## Slc25a16 Solute carrier family 25 member 16, Mus musculus

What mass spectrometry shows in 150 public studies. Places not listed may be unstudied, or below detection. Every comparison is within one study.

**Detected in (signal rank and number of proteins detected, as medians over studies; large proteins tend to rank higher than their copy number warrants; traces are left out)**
- kidney tubules; rank 1100 of 6100 (2 studies, 1100 to 1200)
- kidney; rank 1800 of 5800 (18 studies, middle half 1400 to 2100)
- brown adipose tissue; rank 1800 of 4700 (8 studies, middle half 1600 to 2000)
- dorsal root ganglion; rank 2400 of 8800 (2 studies, 1500 to 3400)
- gastric epithelial cells; rank 2000 of 4400 (1 study)
- BV-2 cells; rank 2600 of 7100 (2 studies, 260 to 4900)
- hepatocytes; rank 2200 of 4900 (4 studies, 1100 to 2700)
- liver; rank 2400 of 5700 (52 studies, middle half 1900 to 2900)
- heart left ventricle; rank 2300 of 5000 (1 study)
- adipose tissue; rank 2600 of 6500 (1 study)
- retina; rank 3000 of 7300 (3 studies, 2200 to 3600)
- spinal cord macrophages; rank 3500 of 8400 (1 study)
- intestinal epithelial cells; rank 3400 of 7300 (1 study)
- cardiomyocytes; rank 3100 of 5800 (2 studies, 2400 to 3700)
- heart; rank 3100 of 5900 (4 studies, 790 to 3800)
- Hepa 1-6 cells; rank 3600 of 7800 (1 study)
- embryonic stem cells; rank 2900 of 5000 (3 studies, 2600 to 5100)
- pancreas; rank 3600 of 7400 (2 studies, 3500 to 3800)
- primary neurons; rank 4000 of 9200 (1 study)
- sublingual gland; rank 2600 of 3900 (1 study)
- microglia; rank 3700 of 7400 (1 study)
- stomach; rank 3800 of 7700 (3 studies, 3700 to 3900)
- subcutaneous adipose tissue; rank 4100 of 8700 (1 study)
- pancreatic islets; rank 4100 of 8500 (2 studies, 2700 to 5500)
- bone marrow inflammatory monocytes; rank 3600 of 6700 (1 study)
- quadriceps muscle; rank 3100 of 4700 (2 studies, 2800 to 3400)
- sperm; rank 2900 of 4200 (1 study)
- jejunum; rank 4000 of 7600 (2 studies, 3000 to 5100)
- right ventricle; rank 3200 of 4900 (2 studies, 3100 to 3400)
- Th2 cells; rank 3900 of 7100 (1 study)
- hippocampus; rank 4000 of 7000 (6 studies, 2500 to 5100)
- glomeruli; rank 4700 of 9700 (1 study)
- striatum; rank 4200 of 7700 (2 studies, 3200 to 5100)
- colon epithelium (Mus musculus with Citrobacter rodentium); rank 3800 of 6300 (1 study)
- brain; rank 4000 of 6900 (9 studies, middle half 3000 to 4900)
- left ventricle; rank 3500 of 5100 (2 studies, 3100 to 3800)
- MIN6 cells; rank 4500 of 8300 (1 study)
- left atrium; rank 3600 of 5300 (2 studies, 3400 to 3800)
- CD8+ T cells; rank 4300 of 7700 (1 study)
- hippocampal neurons; rank 4200 of 7300 (2 studies, 4000 to 4500)
- prefrontal cortex; rank 4000 of 6400 (1 study)
- cortical neurons; rank 4500 of 7700 (2 studies, 4400 to 4700)
- lung; rank 4800 of 8400 (3 studies, 4200 to 5300)
- embryonic fibroblasts; rank 5000 of 8800 (3 studies, 4800 to 5600)
- visceral adipose tissue; rank 4900 of 8700 (1 study)
- colon epithelial cells; rank 4700 of 7700 (1 study)
- colon; rank 5200 of 8800 (1 study)
- cortex; rank 4500 of 6700 (1 study)
- spinal cord stem cell cultures; rank 5000 of 7700 (1 study)
- cerebral cortex; rank 5000 of 7200 (3 studies, 4000 to 5400)
- hepatoma cells; rank 5500 of 8600 (1 study)
- large intestine; rank 5100 of 7300 (1 study)
- IMG microglial cells; rank 5300 of 7800 (2 studies, 5100 to 5400)

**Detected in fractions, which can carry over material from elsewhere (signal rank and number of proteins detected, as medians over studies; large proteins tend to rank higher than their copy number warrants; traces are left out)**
- brown adipocytes, mitochondria; rank 700 of 3200 (1 study)
- brown adipose tissue, mitochondria; rank 950 of 4300 (1 study)
- bone marrow, membranes; rank 2500 of 8900 (1 study)

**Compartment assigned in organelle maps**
- mitochondrion; E14TG2a cells

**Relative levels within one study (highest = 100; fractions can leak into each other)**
- kidney 100, liver 82, brain 34
- kidney 100
- kidney 100, liver 77, brain 37
- dorsal root ganglion 100, dorsal spinal cord 34
- olfactory bulb 100, frontal cortex 97, hippocampus 96, septum 55, down to cerebellum 27
- fractions of 4T1 cells: motile vesicles 100, blebbisomes 91, 2800 g pellet 39, large extracellular vesicles 8

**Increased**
- activated vs naive [primary B cells from mouse lymph nodes]: 10-fold (n=3)
- Compound 27 Elovl1 inhibitor (7 days) vs vehicle [membrane fraction of bone marrow cells from INR leukemic mice co-cultured with bone marrow endothelial cells]: 1.6-fold (n=3)
- CD3/CD28 activation for 24 h vs non-stimulated, empty vector [primary CD4+ T cells from mice transduced with an empty vector]: 1.5-fold (n=4)
- CD3/CD28 activation for 48 h vs non-stimulated, empty vector [primary CD4+ T cells from mice transduced with an empty vector]: 1.6-fold (n=4)
- CRM12 C. rodentium-attached cells (6 dpi) vs uninfected [EpCAM+ colonic epithelial cells sorted from distal colon of C57BL/6 mice]: 1.4-fold (n=3)
- 4 weeks vs 1 week of age [kidney of C57BL/6J mice]: 2.5-fold (n=10)
- NPLC0393 vs no NPLC0393, both with CCl4 [liver of male C57BL/6 mice]: 1.4-fold (n=3)
- IMT vs vehicle, both on a chow diet [liver tissue of adult male C57BL/6N mice on a chow diet]: 2-fold (n=3)
- IMT vs vehicle, both on a chow diet [ultrapure mitochondria isolated from liver of adult male C57BL/6N mice on a chow diet]: 2.3-fold (n=3)
- IMT vs vehicle, both on a high-fat diet [ultrapure mitochondria isolated from liver of adult male C57BL/6N mice on a high-fat diet]: 1.7-fold (n=3)
- cold (5 °C) vs thermoneutral (30 °C), 3 weeks [subcutaneous white adipose tissue of male C57BL/6J mice]: 1.8-fold (n=5)

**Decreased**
- germline Ucp1 knockout vs wild type [brown adipose tissue of adult mice]: 1.3-fold (n=8)
- Usp30 knockout vs wild type, IL-2 maintained [in vitro activated cytotoxic T lymphocytes from mouse, maintained in IL-2]: 2.1-fold (n=4)
- Usp30 knockout vs wild type, both restimulated with anti-CD3 for 4.5 h [in vitro activated cytotoxic T lymphocytes from mouse, maintained in IL-2]: 1.7-fold (n=4)
- Usp30 knockout vs wild type, both restimulated with anti-CD3 for 4.5 h plus cycloheximide [in vitro activated cytotoxic T lymphocytes from mouse, maintained in IL-2]: 2-fold (n=4)
- unilateral ureteral obstruction vs sham operation [kidney of adult mice]: quantified only in Sham (n=5)
- ischemia-reperfusion injury vs sham, both on control diet [kidney of male mice]: 1.8-fold (n=3)
- ischemia-reperfusion injury vs sham, both on methionine-deprived diet [kidney of male mice]: 1.5-fold (n=3)
- CDAHFD vs regular chow [liver of mice]: 1.5-fold (n=6)
- CCl4 vs olive oil control [liver of male C57BL/6 mice]: 1.6-fold (n=3)
- HPRT1 DsiRNA lipid nanoparticles vs no lipid nanoparticles, wild type [liver of mice]: 1.5-fold (n=3)
- hepatocyte-specific Atg7 knockout vs control [cytoplasmic fraction of livers from 3-month-old C57BL/6 mice]: 2.3-fold

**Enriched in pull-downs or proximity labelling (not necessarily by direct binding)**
- EU-labelled vs no-EU control, 6 h of NANOG degradation [EU-RNA click-chemistry pull-downs from mouse embryonic stem cells]: quantified only in EU 6 h (n=3)

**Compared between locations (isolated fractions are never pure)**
- MoVes vs large EVs [extracellular vesicles from mouse 4T1 breast cancer cells]: 10-fold higher (n=3)
- cerebellum vs frontal cortex [Mus musculus]: 2.7-fold lower (n=8)
- dorsal spinal cord vs dorsal root ganglia [Mus musculus]: 2.9-fold lower (n=6)
- kidney vs brain [Mus musculus]: 2.9-fold higher (n=2)
- kidney vs brain [Mus musculus]: 2.7-fold higher (n=2)
- liver vs brain [Mus musculus]: 2.4-fold higher (n=2)
- liver vs brain [Mus musculus]: 2.1-fold higher (n=2)
- lung vs kidney [Mus musculus]: quantified only in kidney (n=3)
- lung vs liver, ZT7 [Mus musculus nuclear extract]: 7.6-fold lower (n=3)
- lung vs liver, ZT10 [Mus musculus nuclear extract]: 4.7-fold lower (n=3)